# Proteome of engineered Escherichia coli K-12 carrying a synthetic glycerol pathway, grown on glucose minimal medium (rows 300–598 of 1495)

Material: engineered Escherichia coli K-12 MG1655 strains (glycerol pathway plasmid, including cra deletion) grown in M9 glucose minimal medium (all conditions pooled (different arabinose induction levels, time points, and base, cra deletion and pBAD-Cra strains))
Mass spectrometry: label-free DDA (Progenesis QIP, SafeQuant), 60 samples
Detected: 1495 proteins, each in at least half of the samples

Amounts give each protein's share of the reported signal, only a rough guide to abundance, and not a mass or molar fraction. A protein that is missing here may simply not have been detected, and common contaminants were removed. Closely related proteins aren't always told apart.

yfbU – UPF0304 protein YfbU [P0A8W8]; 500 ppm
sra – Stationary-phase-induced ribosome-associated protein [P68191]; 500 ppm
manZ – PTS system mannose-specific EIID component [P69805]; 500 ppm
aroK – Shikimate kinase 1 [P0A6D7]; 500 ppm
yebC – Probable transcriptional regulatory protein YebC [P0A8A0]; 490 ppm
accC – Biotin carboxylase [P24182]; 490 ppm
purU – Formyltetrahydrofolate deformylase [P37051]; 480 ppm
fumA – Fumarate hydratase class I, aerobic [P0AC33]; 480 ppm
bamD – Outer membrane protein assembly factor BamD [P0AC02]; 480 ppm
sdhB – Succinate dehydrogenase iron-sulfur subunit [P07014]; 480 ppm
rplW – Large ribosomal subunit protein uL23 [P0ADZ0]; 480 ppm
lysC – Lysine-sensitive aspartokinase 3 [P08660]; 480 ppm
moaB – Molybdenum cofactor biosynthesis protein B [P0AEZ9]; 470 ppm
osmC – Peroxiredoxin OsmC [P0C0L2]; 470 ppm
accA – Acetyl-coenzyme A carboxylase carboxyl transferase subunit alpha [P0ABD5]; 470 ppm
nfsB – Oxygen-insensitive NAD(P)H nitroreductase [P38489]; 470 ppm
tyrB – Aromatic-amino-acid aminotransferase [P04693]; 470 ppm
hflC – Modulator of FtsH protease HflC [P0ABC3]; 470 ppm
rpoD – RNA polymerase sigma factor RpoD [P00579]; 460 ppm
yncE – Uncharacterized protein YncE [P76116]; 460 ppm
codA – Cytosine deaminase [P25524]; 460 ppm
rfbB – dTDP-glucose 4,6-dehydratase 1 [P37759]; 460 ppm
metH – Methionine synthase [P13009]; 460 ppm
maeB – NADP-dependent malic enzyme [P76558]; 460 ppm
aroA – 3-phosphoshikimate 1-carboxyvinyltransferase [P0A6D3]; 450 ppm
ydcL – Uncharacterized lipoprotein YdcL [P64451]; 440 ppm
mscS – Small-conductance mechanosensitive channel [P0C0S1]; 440 ppm
speA – Biosynthetic arginine decarboxylase [P21170]; 440 ppm
ychF – Ribosome-binding ATPase YchF [P0ABU2]; 440 ppm
yeaG – Serine/threonine kinase YeaG [P0ACY3]; 440 ppm
nuoC – NADH-quinone oxidoreductase subunit C/D [P33599]; 440 ppm
talA – Transaldolase A [P0A867]; 440 ppm
purR – HTH-type transcriptional repressor PurR [P0ACP7]; 430 ppm
purT – Formate-dependent phosphoribosylglycinamide formyltransferase [P33221]; 430 ppm
dacC – D-alanyl-D-alanine carboxypeptidase DacC [P08506]; 430 ppm
ackA – Acetate kinase [P0A6A3]; 430 ppm
bamB – Outer membrane protein assembly factor BamB [P77774]; 430 ppm
trxB – Thioredoxin reductase [P0A9P4]; 420 ppm
fabZ – 3-hydroxyacyl-[acyl-carrier-protein] dehydratase FabZ [P0A6Q6]; 420 ppm
gntR – HTH-type transcriptional regulator GntR [P0ACP5]; 420 ppm
accD – Acetyl-coenzyme A carboxylase carboxyl transferase subunit beta [P0A9Q5]; 410 ppm
prlC – Oligopeptidase A [P27298]; 410 ppm
sbp – Sulfate-binding protein [P0AG78]; 410 ppm
map – Methionine aminopeptidase [P0AE18]; 400 ppm
gyrB – DNA gyrase subunit B [P0AES6]; 400 ppm
cysM – Cysteine synthase B [P16703]; 400 ppm
topA – DNA topoisomerase 1 [P06612]; 390 ppm
ydcH – Uncharacterized protein YdcH [P0ACW6]; 390 ppm
grxB – Glutaredoxin 2 [P0AC59]; 390 ppm
yghU – Disulfide-bond oxidoreductase YghU [Q46845]; 380 ppm
azoR – FMN-dependent NADH:quinone oxidoreductase [P41407]; 380 ppm
pyrD – Dihydroorotate dehydrogenase (quinone) [P0A7E1]; 380 ppm
pepD – Cytosol non-specific dipeptidase [P15288]; 380 ppm
nlpA – Lipoprotein 28 [P04846]; 370 ppm
ribB – 3,4-dihydroxy-2-butanone 4-phosphate synthase [P0A7J0]; 370 ppm
cysD – Sulfate adenylyltransferase subunit 2 [P21156]; 370 ppm
yaeH – UPF0325 protein YaeH [P62768]; 370 ppm
artI – Putative ABC transporter arginine-binding protein 2 [P30859]; 370 ppm
araF – L-arabinose-binding periplasmic protein [P02924]; 370 ppm
secD – Protein translocase subunit SecD [P0AG90]; 360 ppm
trpE – Anthranilate synthase component 1 [P00895]; 360 ppm
tktB – Transketolase 2 [P33570]; 360 ppm
hisC – Histidinol-phosphate aminotransferase [P06986]; 360 ppm
panC – Pantothenate synthetase [P31663]; 360 ppm
ndh – Type II NADH:quinone oxidoreductase [P00393]; 360 ppm
yeaD – Putative glucose-6-phosphate 1-epimerase [P39173]; 360 ppm
udp – Uridine phosphorylase [P12758]; 360 ppm
clpA – ATP-dependent Clp protease ATP-binding subunit ClpA [P0ABH9]; 360 ppm
phoP – Transcriptional regulatory protein PhoP [P23836]; 350 ppm
mglB – D-galactose/methyl-galactoside binding periplasmic protein MglB [P0AEE5]; 350 ppm
pfkB – ATP-dependent 6-phosphofructokinase isozyme 2 [P06999]; 350 ppm
hldE – Bifunctional protein HldE [P76658]; 350 ppm
yahK – Aldehyde reductase YahK [P75691]; 350 ppm
purM – Phosphoribosylformylglycinamidine cyclo-ligase [P08178]; 350 ppm
rodZ – Cytoskeleton protein RodZ [P27434]; 340 ppm
ydgA – Protein YdgA [P77804]; 340 ppm
nrdA – Ribonucleoside-diphosphate reductase 1 subunit alpha [P00452]; 340 ppm
cyoB – Cytochrome bo(3) ubiquinol oxidase subunit 1 [P0ABI8]; 340 ppm
purD – Phosphoribosylamine--glycine ligase [P15640]; 340 ppm
acnA – Aconitate hydratase A [P25516]; 340 ppm
katE – Catalase HPII [P21179]; 330 ppm
ybhC – Putative acyl-CoA thioester hydrolase YbhC [P46130]; 330 ppm
tsx – Nucleoside-specific channel-forming protein Tsx [P0A927]; 330 ppm
potF – Putrescine-binding periplasmic protein PotF [P31133]; 330 ppm
ffh – Signal recognition particle protein [P0AGD7]; 330 ppm
glyQ – Glycine--tRNA ligase alpha subunit [P00960]; 330 ppm
btuB – Vitamin B12 transporter BtuB [P06129]; 330 ppm
mlaC – Intermembrane phospholipid transport system binding protein MlaC [P0ADV7]; 330 ppm
ilvH – Acetolactate synthase isozyme 3 small subunit [P00894]; 320 ppm
bcsG – Cellulose biosynthesis protein BcsG [P37659]; 320 ppm
cirA – Colicin I receptor [P17315]; 320 ppm
dld – Quinone-dependent D-lactate dehydrogenase [P06149]; 320 ppm
sspA – Stringent starvation protein A [P0ACA3]; 320 ppm
argS – Arginine--tRNA ligase [P11875]; 310 ppm
guaC – GMP reductase [P60560]; 310 ppm
yeeN – Probable transcriptional regulatory protein YeeN [P0A8A2]; 310 ppm
ydiJ – D-2-hydroxyglutarate dehydrogenase [P77748]; 310 ppm
dapB – 4-hydroxy-tetrahydrodipicolinate reductase [P04036]; 310 ppm
gmhA – Phosphoheptose isomerase [P63224]; 310 ppm
proA – Gamma-glutamyl phosphate reductase [P07004]; 310 ppm
yibN – Uncharacterized protein YibN [P0AG27]; 310 ppm
panB – 3-methyl-2-oxobutanoate hydroxymethyltransferase [P31057]; 310 ppm
prc – Tail-specific protease [P23865]; 300 ppm
ygfZ – tRNA-modifying protein YgfZ [P0ADE8]; 300 ppm
nuoF – NADH-quinone oxidoreductase subunit F [P31979]; 300 ppm
dhaK – PEP-dependent dihydroxyacetone kinase, dihydroxyacetone-binding subunit DhaK [P76015]; 290 ppm
gatB – PTS system galactitol-specific EIIB component [P37188]; 290 ppm
rhlB – ATP-dependent RNA helicase RhlB [P0A8J8]; 290 ppm
ppsA – Phosphoenolpyruvate synthase [P23538]; 280 ppm
lepA – Elongation factor 4 [P60785]; 280 ppm
hemL – Glutamate-1-semialdehyde 2,1-aminomutase [P23893]; 280 ppm
pheA – Bifunctional chorismate mutase/prephenate dehydratase [P0A9J8]; 280 ppm
yhgF – Protein YhgF [P46837]; 280 ppm
ilvB – Acetolactate synthase isozyme 1 large subunit [P08142]; 280 ppm
fhuA – Ferrichrome outer membrane transporter/phage receptor [P06971]; 280 ppm
folD – Bifunctional protein FolD [P24186]; 270 ppm
cysH – Phosphoadenosine 5'-phosphosulfate reductase [P17854]; 270 ppm
polA – DNA polymerase I [P00582]; 270 ppm
rbsB – Ribose import binding protein RbsB [P02925]; 270 ppm
mukB – Chromosome partition protein MukB [P22523]; 270 ppm
yggE – Uncharacterized protein YggE [P0ADS6]; 270 ppm
metL – Bifunctional aspartokinase/homoserine dehydrogenase 2 [P00562]; 270 ppm
crl – Sigma factor-binding protein Crl [P24251]; 270 ppm
cysS – Cysteine--tRNA ligase [P21888]; 260 ppm
secY – Protein translocase subunit SecY [P0AGA2]; 260 ppm
fabH – Beta-ketoacyl-[acyl-carrier-protein] synthase III [P0A6R0]; 260 ppm
rbfA – 30S ribosome-binding factor [P0A7G2]; 260 ppm
rplL – Large ribosomal subunit protein bL12 [P0A7K2]; 260 ppm
rcsB – Transcriptional regulatory protein RcsB [P0DMC7]; 260 ppm
suhB – Nus factor SuhB [P0ADG4]; 260 ppm
ybiS – Probable L,D-transpeptidase YbiS [P0AAX8]; 260 ppm
eda – KHG/KDPG aldolase [P0A955]; 250 ppm
metN – Methionine import ATP-binding protein MetN [P30750]; 250 ppm
lamB – Maltoporin [P02943]; 250 ppm
cysA – Sulfate/thiosulfate import ATP-binding protein CysA [P16676]; 250 ppm
ssb – Single-stranded DNA-binding protein [P0AGE0]; 250 ppm
acrB – Multidrug efflux pump subunit AcrB [P31224]; 240 ppm
dcp – Dipeptidyl carboxypeptidase [P24171]; 240 ppm
ilvE – Branched-chain-amino-acid aminotransferase [P0AB80]; 240 ppm
prfC – Peptide chain release factor RF3 [P0A7I4]; 240 ppm
pyrF – Orotidine 5'-phosphate decarboxylase [P08244]; 240 ppm
murA – UDP-N-acetylglucosamine 1-carboxyvinyltransferase [P0A749]; 240 ppm
gor – Glutathione reductase [P06715]; 240 ppm
rfbA – Glucose-1-phosphate thymidylyltransferase 1 [P37744]; 240 ppm
pepA – Cytosol aminopeptidase [P68767]; 240 ppm
yidC – Membrane protein insertase YidC [P25714]; 240 ppm
greA – Transcription elongation factor GreA [P0A6W5]; 240 ppm
hisF – Imidazole glycerol phosphate synthase subunit HisF [P60664]; 240 ppm
pncB – Nicotinate phosphoribosyltransferase [P18133]; 230 ppm
yggL – Uncharacterized protein YggL [P38521]; 230 ppm
ilvI – Acetolactate synthase isozyme 3 large subunit [P00893]; 230 ppm
ompR – DNA-binding dual transcriptional regulator OmpR [P0AA16]; 230 ppm
gatC – PTS system galactitol-specific EIIC component [P69831]; 230 ppm
hscA – Chaperone protein HscA [P0A6Z1]; 230 ppm
pgl – 6-phosphogluconolactonase [P52697]; 230 ppm
hisI – Histidine biosynthesis bifunctional protein HisIE [P06989]; 230 ppm
cpoB – Cell division coordinator CpoB [P45955]; 230 ppm
araB – Ribulokinase [P08204]; 230 ppm
livF – High-affinity branched-chain amino acid transport ATP-binding protein LivF [P22731]; 230 ppm
ilvD – Dihydroxy-acid dehydratase [P05791]; 220 ppm
ribC – Riboflavin synthase [P0AFU8]; 220 ppm
potD – Spermidine/putrescine-binding periplasmic protein [P0AFK9]; 220 ppm
yeiP – Elongation factor P-like protein [P0A6N8]; 220 ppm
cysB – HTH-type transcriptional regulator CysB [P0A9F3]; 220 ppm
cusA – Cation efflux system protein CusA [P38054]; 220 ppm
ispG – 4-hydroxy-3-methylbut-2-en-1-yl diphosphate synthase (flavodoxin) [P62620]; 210 ppm
yicC – Endoribonuclease YicC [P23839]; 210 ppm
folX – Dihydroneopterin triphosphate 2'-epimerase [P0AC19]; 210 ppm
yajG – Uncharacterized lipoprotein YajG [P0ADA5]; 210 ppm
lpoA – Penicillin-binding protein activator LpoA [P45464]; 210 ppm
bglA – 6-phospho-beta-glucosidase BglA [Q46829]; 210 ppm
trpC – Tryptophan biosynthesis protein TrpCF [P00909]; 210 ppm
solA – N-methyl-L-tryptophan oxidase [P40874]; 210 ppm
yqhD – NADPH-dependent aldehyde reductase YqhD [Q46856]; 210 ppm
mrp – Iron-sulfur cluster carrier protein [P0AF08]; 210 ppm
ftsY – Signal recognition particle receptor FtsY [P10121]; 200 ppm
hisA – 1-(5-phosphoribosyl)-5-[(5-phosphoribosylamino)methylideneamino] imidazole-4-carboxamide isomerase [P10371]; 200 ppm
sohB – Probable protease SohB [P0AG14]; 200 ppm
wbbI – Beta-1,6-galactofuranosyltransferase WbbI [P37749]; 200 ppm
pyrH – Uridylate kinase [P0A7E9]; 200 ppm
ubiE – Ubiquinone/menaquinone biosynthesis C-methyltransferase UbiE [P0A887]; 200 ppm
fis – DNA-binding protein Fis [P0A6R3]; 200 ppm
mipA – MltA-interacting protein [P0A908]; 200 ppm
pckA – Phosphoenolpyruvate carboxykinase (ATP) [P22259]; 200 ppm
deaD – ATP-dependent RNA helicase DeaD [P0A9P6]; 200 ppm
pth – Peptidyl-tRNA hydrolase [P0A7D1]; 200 ppm
gnsB – Protein GnsB [P77695]; 190 ppm
ghrB – Glyoxylate/hydroxypyruvate reductase B [P37666]; 190 ppm
selD – Selenide, water dikinase [P16456]; 190 ppm
argE – Acetylornithine deacetylase [P23908]; 190 ppm
livG – High-affinity branched-chain amino acid transport ATP-binding protein LivG [P0A9S7]; 190 ppm
yagU – Inner membrane protein YagU [P0AAA1]; 190 ppm
zipA – Cell division protein ZipA [P77173]; 190 ppm
dapA – 4-hydroxy-tetrahydrodipicolinate synthase [P0A6L2]; 190 ppm
fbp – Fructose-1,6-bisphosphatase class 1 [P0A993]; 180 ppm
argA – Amino-acid acetyltransferase [P0A6C5]; 180 ppm
ppiA – Peptidyl-prolyl cis-trans isomerase A [P0AFL3]; 180 ppm
trpGD – Bifunctional protein TrpGD [P00904]; 180 ppm
deoD – Purine nucleoside phosphorylase DeoD-type [P0ABP8]; 180 ppm
miaB – tRNA-2-methylthio-N(6)-dimethylallyladenosine synthase [P0AEI1]; 180 ppm
pmbA – Metalloprotease PmbA [P0AFK0]; 180 ppm
uspA – Universal stress protein A [P0AED0]; 180 ppm
ydjA – Putative NAD(P)H nitroreductase YdjA [P0ACY1]; 180 ppm
ybiT – Probable ATP-binding protein YbiT [P0A9U3]; 180 ppm
atpH – ATP synthase subunit delta [P0ABA4]; 180 ppm
efeO – Iron uptake system component EfeO [P0AB24]; 180 ppm
trpA – Tryptophan synthase alpha chain [P0A877]; 180 ppm
ibpA – Small heat shock protein IbpA [P0C054]; 180 ppm
yfiF – Uncharacterized tRNA/rRNA methyltransferase YfiF [P0AGJ5]; 170 ppm
metC – Cystathionine beta-lyase MetC [P06721]; 170 ppm
aroF – Phospho-2-dehydro-3-deoxyheptonate aldolase, Tyr-sensitive [P00888]; 170 ppm
amn – AMP nucleosidase [P0AE12]; 170 ppm
thrB – Homoserine kinase [P00547]; 170 ppm
glnQ – Glutamine transport ATP-binding protein GlnQ [P10346]; 170 ppm
metB – Cystathionine gamma-synthase [P00935]; 170 ppm
pdxB – Erythronate-4-phosphate dehydrogenase [P05459]; 170 ppm
sodB – Superoxide dismutase [Fe] [P0AGD3]; 170 ppm
cpxR – Transcriptional regulatory protein CpxR [P0AE88]; 170 ppm
potA – Spermidine/putrescine import ATP-binding protein PotA [P69874]; 170 ppm
ldhA – D-lactate dehydrogenase [P52643]; 160 ppm
minE – Cell division topological specificity factor [P0A734]; 160 ppm
sthA – Soluble pyridine nucleotide transhydrogenase [P27306]; 160 ppm
yrdA – Protein YrdA [P0A9W9]; 160 ppm
lptE – LPS-assembly lipoprotein LptE [P0ADC1]; 160 ppm
nuoI – NADH-quinone oxidoreductase subunit I [P0AFD6]; 160 ppm
gabT – 4-aminobutyrate aminotransferase GabT [P22256]; 160 ppm
aroD – 3-dehydroquinate dehydratase [P05194]; 160 ppm
yihI – Der GTPase-activating protein YihI [P0A8H6]; 160 ppm
fur – Ferric uptake regulation protein [P0A9A9]; 160 ppm
metAS – Homoserine O-succinyltransferase [P07623]; 160 ppm
yfeX – Dye-decolorizing peroxidase YfeX [P76536]; 160 ppm
maeA – NAD-dependent malic enzyme [P26616]; 160 ppm
proB – Glutamate 5-kinase [P0A7B5]; 160 ppm
htpX – Protease HtpX [P23894]; 160 ppm
copA – Copper-exporting P-type ATPase [Q59385]; 160 ppm
gabD – Succinate-semialdehyde dehydrogenase [NADP(+)] GabD [P25526]; 160 ppm
dolP – Outer membrane lipoprotein DolP [P64596]; 150 ppm
mfd – Transcription-repair-coupling factor [P30958]; 150 ppm
gstB – Glutathione S-transferase GstB [P0ACA7]; 150 ppm
pssA – CDP-diacylglycerol--serine O-phosphatidyltransferase PssA [P23830]; 150 ppm
lpxA – Acyl-[acyl-carrier-protein]--UDP-N-acetylglucosamine O-acyltransferase [P0A722]; 150 ppm
hisD – Histidinol dehydrogenase [P06988]; 150 ppm
lolA – Outer-membrane lipoprotein carrier protein [P61316]; 150 ppm
galM – Aldose 1-epimerase [P0A9C3]; 150 ppm
purE – N5-carboxyaminoimidazole ribonucleotide mutase [P0AG18]; 150 ppm
hcxB – Hydroxycarboxylate dehydrogenase B [P30178]; 150 ppm
ttcA – tRNA-cytidine(32) 2-sulfurtransferase [P76055]; 150 ppm
kdgR – HTH-type transcriptional regulator KdgR [P76268]; 150 ppm
ybaY – Uncharacterized lipoprotein YbaY [P77717]; 150 ppm
der – GTPase Der [P0A6P5]; 150 ppm
acs – Acetyl-coenzyme A synthetase [P27550]; 140 ppm
rfbD – dTDP-4-dehydrorhamnose reductase [P37760]; 140 ppm
lolB – Outer-membrane lipoprotein LolB [P61320]; 140 ppm
glcB – Malate synthase G [P37330]; 140 ppm
msyB – Acidic protein MsyB [P25738]; 140 ppm
gpt – Xanthine-guanine phosphoribosyltransferase [P0A9M5]; 140 ppm
hslV – ATP-dependent protease subunit HslV [P0A7B8]; 140 ppm
tyrA – T-protein [P07023]; 140 ppm
slyD – FKBP-type peptidyl-prolyl cis-trans isomerase SlyD [P0A9K9]; 140 ppm
pspA – Phage shock protein A [P0AFM6]; 140 ppm
zapG – Z-ring associated protein G [P0ADW3]; 140 ppm
nlpD – Murein hydrolase activator NlpD [P0ADA3]; 140 ppm
ftsN – Cell division protein FtsN [P29131]; 140 ppm
tgt – Queuine tRNA-ribosyltransferase [P0A847]; 140 ppm
malP – Maltodextrin phosphorylase [P00490]; 140 ppm
glmU – Bifunctional protein GlmU [P0ACC7]; 140 ppm
seqA – Negative modulator of initiation of replication [P0AFY8]; 140 ppm
gshB – Glutathione synthetase [P04425]; 140 ppm
leuD – 3-isopropylmalate dehydratase small subunit [P30126]; 140 ppm
ycfP – UPF0227 protein YcfP [P0A8E1]; 140 ppm
fadL – Long-chain fatty acid transport protein [P10384]; 140 ppm
frmA – S-(hydroxymethyl)glutathione dehydrogenase [P25437]; 130 ppm
trhP – tRNA hydroxylation protein P [P76403]; 130 ppm
hdhA – 7alpha-hydroxysteroid dehydrogenase [P0AET8]; 130 ppm
iscR – HTH-type transcriptional regulator IscR [P0AGK8]; 130 ppm
engB – Probable GTP-binding protein EngB [P0A6P7]; 130 ppm
nuoB – NADH-quinone oxidoreductase subunit B [P0AFC7]; 130 ppm
asnA – Aspartate--ammonia ligase [P00963]; 130 ppm
rsmH – Ribosomal RNA small subunit methyltransferase H [P60390]; 130 ppm
bglX – Periplasmic beta-glucosidase [P33363]; 130 ppm
puuB – Gamma-glutamylputrescine oxidoreductase [P37906]; 130 ppm
hsdM – Type I restriction enzyme EcoKI methylase subunit [P08957]; 130 ppm
yceF – 7-methyl-GTP pyrophosphatase [P0A729]; 130 ppm
mepS – Murein DD-endopeptidase MepS/Murein LD-carboxypeptidase [P0AFV4]; 130 ppm
yahO – Uncharacterized protein YahO [P75694]; 130 ppm
lpxD – UDP-3-O-(3-hydroxymyristoyl)glucosamine N-acyltransferase [P21645]; 130 ppm
yhjE – Inner membrane metabolite transport protein YhjE [P37643]; 130 ppm
helD – DNA helicase IV [P15038]; 130 ppm
moeB – Molybdopterin-synthase adenylyltransferase [P12282]; 130 ppm
rnr – Ribonuclease R [P21499]; 130 ppm
ynhG – Probable L,D-transpeptidase YnhG [P76193]; 130 ppm
yceI – Protein YceI [P0A8X2]; 130 ppm
lptB – Lipopolysaccharide export system ATP-binding protein LptB [P0A9V1]; 130 ppm
pdxJ – Pyridoxine 5'-phosphate synthase [P0A794]; 130 ppm
pepP – Xaa-Pro aminopeptidase [P15034]; 120 ppm
rpoS – RNA polymerase sigma factor RpoS [P13445]; 120 ppm
gcvT – Aminomethyltransferase [P27248]; 120 ppm
dhaL – PEP-dependent dihydroxyacetone kinase, ADP-binding subunit DhaL [P76014]; 120 ppm
pgm – Phosphoglucomutase [P36938]; 120 ppm